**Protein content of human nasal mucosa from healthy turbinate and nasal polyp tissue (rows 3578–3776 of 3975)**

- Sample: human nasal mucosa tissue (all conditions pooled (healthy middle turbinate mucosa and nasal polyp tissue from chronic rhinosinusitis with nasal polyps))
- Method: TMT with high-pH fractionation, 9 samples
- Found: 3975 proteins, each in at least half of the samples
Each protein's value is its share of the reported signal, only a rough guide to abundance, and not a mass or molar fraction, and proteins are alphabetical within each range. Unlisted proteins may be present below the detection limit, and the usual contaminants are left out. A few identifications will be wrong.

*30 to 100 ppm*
- ADPRS
- DDB2
- MTG1
- NACA
- QDPR
- RPTOR
- SAP30BP
- SELENON
- TAPBP

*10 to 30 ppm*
- AAMP
- ABCD1
- ACTR10
- ADCY5
- ADPRH
- ALOX5AP
- AMDHD2
- ANKRD13A
- APTX
- ARHGAP17
- ARHGAP27
- ARHGAP45
- ARID1A
- ARL2
- ARSB
- ASRGL1
- ATP11C
- ATP13A3
- ATP2C1
- AUP1
- BET1L
- BHLHA15
- BORCS7
- BRK1
- C8orf82
- CA3
- CCDC93
- CD34
- CDC16
- CIRBP
- CLASP1
- CLIP2
- CLPTM1L
- COPS8
- CRP
- CRYBG1
- CTDSP1
- CUL1
- D2HGDH
- DAAM1
- DCK
- DDR1
- DDX24
- DHX29
- DHX36
- DHX57
- DTYMK
- EARS2
- ECE1
- ECI2
- EFHD1
- EML3
- ENPP4
- EOGT
- EPB42
- EXOSC4
- FAM107B
- FAM120C
- FAM3B
- FREM2
- G3BP1
- GALNT1
- GMPR
- GNG2
- GPD1
- GRK5
- GTF3C2
- GTF3C4
- HAAO
- HACD3
- HIP1R
- HMGA1
- HRAS
- HSBP1
- IGLV4-69
- IGLV7-46
- INPP5K
- ITGAX
- L2HGDH
- LCP2
- LIMCH1
- LPCAT3
- LSM6
- LTBP1
- MAGED1
- MAIP1
- MAP2
- MAPK13
- MB
- MBOAT7
- MEIS1
- MERTK
- MFAP1
- MID1
- MPZL1
- MRI1
- MRPL17
- MRPL28
- MRPL40
- MRPS11
- MRPS15
- MRPS27
- MTARC1
- MTOR
- MYEF2
- MYL6B
- MYO5C
- MYO9B
- MZB1
- NAA10
- NAIP
- NAP1L4
- NCSTN
- NDUFAF4
- NDUFB4
- NECTIN2
- NEK9
- NEMP1
- NFATC4
- NT5C3A
- NUBPL
- NUDT3
- NUP35
- OMD
- OPLAH
- ORC5
- PAF1
- PAPOLA
- PDCD11
- PF4
- PIGS
- PLD2
- PMPCB
- POF1B
- PON3
- PRG3
- PSMB7
- PUM3
- Uncharacterized protein FLJ45252 (Q6ZSR9)
- QTRT1
- RAB3GAP1
- RABEP2
- RAPGEF6
- RB1CC1
- RBMS1
- RPS27L
- RSF1
- SAA1
- SEPHS1
- SERPINB2
- SFRP1
- SGCE
- SHC1
- SLC4A1AP
- SMNDC1
- SSH3
- STRIP1
- STXBP1
- TACC2
- TAOK3
- TARS3
- TBC1D8B
- TBCC
- THAP11
- THOC1
- TIMM13
- TIMM8A
- TNFAIP8
- TOR1B
- TRAPPC3
- TRPM4
- TRPV2
- TTC39C
- U2SURP
- UBE2O
- UBQLN2
- UCHL3
- UGGT2
- USP4
- VAMP7
- VAV1
- VPS28
- VPS41
- VPS52
- VRK3
- XDH
- XPC
- YIPF3
- YTHDF3
- ZDHHC17